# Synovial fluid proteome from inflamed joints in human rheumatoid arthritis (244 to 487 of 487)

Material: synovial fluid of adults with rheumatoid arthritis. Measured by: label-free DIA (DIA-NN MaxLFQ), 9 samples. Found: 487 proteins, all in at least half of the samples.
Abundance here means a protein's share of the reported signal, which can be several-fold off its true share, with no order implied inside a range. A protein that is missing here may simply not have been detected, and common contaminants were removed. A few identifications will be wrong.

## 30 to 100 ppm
Target of Nesh-SH3 (ABI3BP) [Q7Z7G0]
Alpha-actinin-1 (ACTN1) [P12814]
Actin-related protein 3 (ACTR3) [P61158]
Adhesion G protein-coupled receptor E5 (ADGRE5) [P48960]
Neuroblast differentiation-associated protein AHNAK (AHNAK) [Q09666]
Fructose-bisphosphate aldolase C (ALDOC) [P09972]
Annexin A3 (ANXA3) [P12429]
Annexin A5 (ANXA5) [P08758]
Adipocyte plasma membrane-associated protein (APMAP) [Q9HDC9]
Apolipoprotein C-IV (APOC4) [P55056]
Apolipoprotein F (APOF) [Q13790]
ADP-ribosylation factor 3 (ARF3/ARF1) [P61204]
ADP-ribosylation factor 4 (ARF4) [P18085]
Rho GDP-dissociation inhibitor 1 (ARHGDIA) [P52565]
Rho GDP-dissociation inhibitor 2 (ARHGDIB) [P52566]
Actin-related protein 2/3 complex subunit 2 (ARPC2) [O15144]
Actin-related protein 2/3 complex subunit 3 (ARPC3) [O15145]
Actin-related protein 2/3 complex subunit 4 (ARPC4) [P59998]
Calreticulin (CALR) [P27797]
Adenylyl cyclase-associated protein 1 (CAP1) [Q01518]
Macrophage-capping protein (CAPG) [P40121]
F-actin-capping protein subunit alpha-1 (CAPZA1) [P52907]
F-actin-capping protein subunit beta (CAPZB) [P47756]
Catalase (CAT) [P04040]
Cell division control protein 42 homolog (CDC42) [P60953]
Cadherin-5 (CDH5) [P33151]
Cholesteryl ester transfer protein (CETP) [P11597]
Cofilin-1 (CFL1) [P23528]
Chitinase-3-like protein 2 (CHI3L2) [Q15782]
Chloride intracellular channel protein 1 (CLIC1) [O00299]
Collagen alpha-1(III) chain (COL3A1) [P02461]
Cathepsin Z (CTSZ) [Q9UBR2]
Acyl-CoA-binding protein (DBI) [P07108]
Elongation factor 1-alpha 1 (EEF1A1/EEF1A2/EEF1A1P5) [P68104]
Coagulation factor XIII A chain (F13A1) [P00488]
Coagulation factor XIII B chain (F13B) [P05160]
Coagulation factor V (F5) [P12259]
Low affinity immunoglobulin gamma Fc region receptor III-A (FCGR3A) [P08637]
Low affinity immunoglobulin gamma Fc region receptor III-B (FCGR3B/FCGR3A) [O75015]
Ficolin-2 (FCN2) [Q15485]
Follistatin-related protein 1 (FSTL1) [Q12841]
Glucose-6-phosphate 1-dehydrogenase (G6PD) [P11413]
Grancalcin (GCA) [P28676]
Golgi-associated plant pathogenesis-related protein 1 (GLIPR2) [Q9H4G4]
Guanine nucleotide-binding protein G(i) subunit alpha-2 (GNAI2) [P04899]
Guanine nucleotide-binding protein G(I)/G(S)/G(T) subunit beta-1 (GNB1) [P62873]
Glucose-6-phosphate isomerase (GPI) [P06744]
Glutathione S-transferase omega-1 (GSTO1) [P78417]
Glutathione S-transferase P (GSTP1) [P09211]
Hepatocyte growth factor activator serine protease (HGFAC) [Q04756]
Hexokinase-3 (HK3) [P52790]
HLA class I histocompatibility antigen, B alpha chain (HLA-B) [P01889]
Heterogeneous nuclear ribonucleoprotein A1 (HNRNPA1/HNRNPA1L2) [P09651]
Heat shock protein HSP 90-alpha (HSP90AA1) [P07900]
Endoplasmic reticulum chaperone BiP (HSPA5) [P11021]
Heat shock cognate 71 kDa protein (HSPA8) [P11142]
Basement membrane-specific heparan sulfate proteoglycan core protein (HSPG2) [P98160]
Serine protease HTRA1 (HTRA1) [Q92743]
Intercellular adhesion molecule 1 (ICAM1) [P05362]
Intercellular adhesion molecule 2 (ICAM2) [P13598]
Insulin-like growth factor-binding protein 4 (IGFBP4) [P22692]
Insulin-like growth factor-binding protein 6 (IGFBP6) [P24592]
Immunoglobulin heavy constant alpha 2 (IGHA2) [P01877]
Immunoglobulin heavy variable 2-26 (IGHV2-26) [A0A0B4J1V2]
Immunoglobulin heavy variable 2-5 (IGHV2-5) [P01817]
Immunoglobulin heavy variable 3-9 (IGHV3-9/IGHV3-43D) [P01782]
Probable non-functional immunoglobulin kappa variable 2D-24 (IGKV2D-24/IGKV2-24) [A0A075B6R9]
Immunoglobulin lambda variable 2-18 (IGLV2-18) [A0A075B6J9]
Immunoglobulin lambda variable 3-9 (IGLV3-9/IGLV3-21) [A0A075B6K5]
Interleukin-1 receptor accessory protein (IL1RAP) [Q9NPH3]
Ras GTPase-activating-like protein IQGAP1 (IQGAP1) [P46940]
Immunoglobulin superfamily containing leucine-rich repeat protein (ISLR) [O14498]
Integrin alpha-M (ITGAM) [P11215]
Neutrophil gelatinase-associated lipocalin (LCN2) [P80188]
L-lactate dehydrogenase B chain (LDHB) [P07195]
Galectin-1 (LGALS1) [P09382]
Vesicular integral-membrane protein VIP36 (LMAN2) [Q12907]
Lymphatic vessel endothelial hyaluronic acid receptor 1 (LYVE1) [Q9Y5Y7]
Macrophage receptor MARCO (MARCO) [Q9UEW3]
Mannan-binding lectin serine protease 1 (MASP1) [P48740]
Macrophage migration inhibitory factor (MIF) [P14174]
Interstitial collagenase (MMP1) [P03956]
72 kDa type IV collagenase (MMP2) [P08253]
Neutrophil collagenase (MMP8) [P22894]
Matrix metalloproteinase-9 (MMP9) [P14780]
Myeloid cell nuclear differentiation antigen (MNDA) [P41218]
Hepatocyte growth factor-like protein (MST1) [P26927]
Myosin regulatory light chain 12B (MYL12B/MYL12A) [O14950]
Myosin light polypeptide 6 (MYL6) [P60660]
Phosphatidylethanolamine-binding protein 1 (PEBP1) [P30086]
Peptidase inhibitor 16 (PI16) [Q6UXB8]
Plexin domain-containing protein 2 (PLXDC2) [Q6UX71]
Periostin (POSTN) [Q15063]
Vitamin K-dependent protein C (PROC) [P04070]
Endothelial protein C receptor (PROCR) [Q9UNN8]
Vitamin K-dependent protein Z (PROZ) [P22891]
Proteasome activator complex subunit 1 (PSME1) [Q06323]
Apoptosis-associated speck-like protein containing a CARD (PYCARD) [Q9ULZ3]
Glycogen phosphorylase, liver form (PYGL) [P06737]
Sulfhydryl oxidase 1 (QSOX1) [O00391]
Retinol-binding protein 4 (RBP4) [P02753]
Transforming protein RhoA (RHOA) [P61586]
Ribonuclease pancreatic (RNASE1) [P07998]
Ribonuclease inhibitor (RNH1) [P13489]
Protein S100-A11 (S100A11) [P31949]
Protein S100-A4 (S100A4) [P26447]
Serum amyloid A-2 protein (SAA2) [P0DJI9]
L-selectin (SELL) [P14151]
Protein Z-dependent protease inhibitor (SERPINA10) [Q9UK55]
Plasma serine protease inhibitor (SERPINA5) [P05154]
SH3 domain-binding glutamic acid-rich-like protein 3 (SH3BGRL3) [Q9H299]
Extracellular superoxide dismutase [Cu-Zn] (SOD3) [P08294]
Osteopontin (SPP1) [P10451]
Spectrin beta chain, erythrocytic (SPTB) [P11277]
Transgelin-2 (TAGLN2) [P37802]
Thrombospondin-4 (THBS4) [P35443]
Transketolase (TKT) [P29401]
Tenascin (TNC) [P24821]
Tenascin-X (TNXB) [P22105]
Tubulin alpha-4A chain (TUBA4A) [P68366]
Tubulin beta chain (TUBB) [P07437]
Thymidine phosphorylase (TYMP) [P19971]
Polyubiquitin-B (UBB/UBC/RPS27A/…) [P0CG47]
Vasorin (VASN) [Q6EMK4]
Synaptic vesicle membrane protein VAT-1 homolog (VAT1) [Q99536]
V-set and immunoglobulin domain-containing protein 4 (VSIG4) [Q9Y279]
Tryptophan--tRNA ligase, cytoplasmic (WARS1) [P23381]
WD repeat-containing protein 1 (WDR1) [O75083]
14-3-3 protein beta/alpha (YWHAB) [P31946]
14-3-3 protein epsilon (YWHAE) [P62258]

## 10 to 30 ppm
Alpha-actinin-4 (ACTN4) [O43707]
Adenosine deaminase 2 (ADA2) [Q9NZK5]
Adiponectin (ADIPOQ) [Q15848]
Adenosylhomocysteinase (AHCY) [P23526]
Aldehyde dehydrogenase 1A1 (ALDH1A1) [P00352]
Annexin A6 (ANXA6) [P08133]
Actin-related protein 2/3 complex subunit 1B (ARPC1B) [O15143]
Brain acid soluble protein 1 (BASP1) [P80723]
Flavin reductase (NADPH) (BLVRB) [P30043]
Bactericidal permeability-increasing protein (BPI) [P17213]
Calpain small subunit 1 (CAPNS1) [P04632]
Endosialin (CD248) [Q9HCU0]
Cytidine deaminase (CDA) [P32320]
Complement factor H-related protein 5 (CFHR5) [Q9BXR6]
Neural cell adhesion molecule L1-like protein (CHL1) [O00533]
Clathrin heavy chain 1 (CLTC) [Q00610]
Collagen alpha-1(I) chain (COL1A1) [P02452]
Collagen alpha-2(I) chain (COL1A2) [P08123]
Collagen alpha-1(VI) chain (COL6A1) [P12109]
Collectin-11 (COLEC11) [Q9BWP8]
Coactosin-like protein (COTL1) [Q14019]
Copine-3 (CPNE3) [O75131]
Carboxypeptidase Q (CPQ) [Q9Y646]
Decorin (DCN) [P07585]
Elongation factor 1-gamma (EEF1G) [P26641]
Elongation factor 2 (EEF2) [P13639]
EF-hand domain-containing protein D2 (EFHD2) [Q96C19]
Eukaryotic initiation factor 4A-I (EIF4A1/EIF4A2) [P60842]
Ectonucleotide pyrophosphatase/phosphodiesterase family member 5 (ENPP5) [Q9UJA9]
Fructose-1,6-bisphosphatase 1 (FBP1) [P09467]
IgGFc-binding protein (FCGBP) [Q9Y6R7]
Fermitin family homolog 3 (FERMT3) [Q86UX7]
Fibroblast growth factor-binding protein 2 (FGFBP2) [Q9BYJ0]
Filamin-A (FLNA) [P21333]
Fibromodulin (FMOD) [Q06828]
Rab GDP dissociation inhibitor beta (GDI2) [P50395]
Glia maturation factor gamma (GMFG) [O60234]
N-acetylglucosamine-6-sulfatase (GNS) [P15586]
High mobility group protein B2 (HMGB2) [P26583]
Heterogeneous nuclear ribonucleoprotein D0 (HNRNPD) [Q14103]
Heterogeneous nuclear ribonucleoprotein K (HNRNPK) [P61978]
Heat shock protein HSP 90-beta (HSP90AB1) [P08238]
Endoplasmin (HSP90B1) [P14625]
Immunoglobulin heavy variable 1-69 (IGHV1-69) [P01742]
Immunoglobulin heavy variable 3-64 (IGHV3-64/IGHV3-43/IGHV3-38/…) [A0A075B6Q5]
Immunoglobulin heavy variable 4-4 (IGHV4-4) [A0A075B6R2]
Integrin beta-2 (ITGB2) [P05107]
Prelamin-A/C (LMNA) [P02545]
Lamin-B1 (LMNB1) [P20700]
Prolow-density lipoprotein receptor-related protein 1 (LRP1) [Q07954]
Lymphocyte-specific protein 1 (LSP1) [P33241]
Mitogen-activated protein kinase 14 (MAPK14) [Q16539]
Malate dehydrogenase, cytoplasmic (MDH1) [P40925]
Malate dehydrogenase, mitochondrial (MDH2) [P40926]
Unconventional myosin-If (MYO1F) [O00160]
Nicotinamide phosphoribosyltransferase (NAMPT) [P43490]
Putative neutrophil cytosol factor 1B (NCF1B/NCF1) [A6NI72]
Putative nucleoside diphosphate kinase (NME2P1/NME1/NME2) [O60361]
Mimecan (OGN) [P20774]
Olfactomedin-4 (OLFM4) [Q6UX06]
Protein disulfide-isomerase (P4HB) [P07237]
Parkinson disease protein 7 (PARK7) [Q99497]
Poly(rC)-binding protein 1 (PCBP1) [Q15365]
Peptidoglycan recognition protein 1 (PGLYRP1) [O75594]
Purine nucleoside phosphorylase (PNP) [P00491]
Serine/threonine-protein phosphatase PP1-alpha catalytic subunit (PPP1CA) [P62136]
Peroxiredoxin-1 (PRDX1) [Q06830]
Peroxiredoxin-2 (PRDX2) [P32119]
Peroxiredoxin-5, mitochondrial (PRDX5) [P30044]
Peroxiredoxin-6 (PRDX6) [P30041]
Pentraxin-related protein PTX3 (PTX3) [P26022]
Ras-related protein Rab-1B (RAB1B) [Q9H0U4]
Ras-related protein Rab-5C (RAB5C) [P51148]
GTP-binding nuclear protein Ran (RAN) [P62826]
Ras-related protein Rap-1b (RAP1B) [P61224]
Regucalcin (RGN) [Q15493]
Rho-related GTP-binding protein RhoG (RHOG) [P84095]
Ribonuclease 4 (RNASE4) [P34096]
Aminopeptidase B (RNPEP) [Q9H4A4]
Adapter SH3BGRL (SH3BGRL) [O75368]
Soluble scavenger receptor cysteine-rich domain-containing protein SSC5D (SSC5D) [A1L4H1]
Stomatin (STOM) [P27105]
Metalloproteinase inhibitor 2 (TIMP2) [P16035]
Triosephosphate isomerase (TPI1) [P60174]
Tropomyosin alpha-4 chain (TPM4) [P67936]
Ubiquitin-like modifier-activating enzyme 1 (UBA1) [P22314]
UTP--glucose-1-phosphate uridylyltransferase (UGP2) [Q16851]
Vasodilator-stimulated phosphoprotein (VASP) [P50552]
Vinculin (VCL) [P18206]
Pantetheinase (VNN1) [O95497]
von Willebrand factor (VWF) [P04275]
14-3-3 protein eta (YWHAH) [Q04917]
14-3-3 protein theta (YWHAQ) [P27348]

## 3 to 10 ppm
Long-chain-fatty-acid--CoA ligase 1 (ACSL1) [P33121]
Adenylosuccinate synthetase isozyme 2 (ADSS2) [P30520]
Coronin-7 (CORO7) [P57737]
NADPH oxidase 2 (CYBB) [P04839]
Coagulation factor VII (F7) [P08709]
Fatty acid-binding protein 5 (FABP5) [Q01469]
Rab GDP dissociation inhibitor alpha (GDI1/GDI2) [P31150]
Growth factor receptor-bound protein 2 (GRB2) [P62993]
Isocitrate dehydrogenase [NADP] cytoplasmic (IDH1) [O75874]
Immunoglobulin heavy variable 5-10-1 (IGHV5-10-1) [A0A0J9YXX1]
Myristoylated alanine-rich C-kinase substrate (MARCKS) [P29966]
Neutrophil cytosol factor 2 (NCF2) [P19878]
Ubiquitin thioesterase OTUB1 (OTUB1) [Q96FW1]
Protein-arginine deiminase type-4 (PADI4) [Q9UM07]
Phosphoglucomutase-1 (PGM1) [P36871]
Serpin B10 (SERPINB10) [P48595]
Secreted phosphoprotein 24 (SPP2) [Q13103]
Thrombospondin-1 (THBS1) [P07996]
Tropomyosin alpha-3 chain (TPM3) [P06753]

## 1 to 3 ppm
Transferrin receptor protein 1 (TFRC) [P02786]

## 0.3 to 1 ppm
Keratinocyte differentiation-associated protein (KRTDAP) [P60985]